**Daphnia magna APZ42_029884 Coronin**

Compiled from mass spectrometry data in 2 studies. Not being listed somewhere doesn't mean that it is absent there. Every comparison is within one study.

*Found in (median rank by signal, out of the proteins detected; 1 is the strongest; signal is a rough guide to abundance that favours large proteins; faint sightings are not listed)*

  whole organism  rank 370 of 2300 (1 study)
  gut  rank 840 of 5000 (1 study)
  whole body  rank 1100 of 4400 (1 study)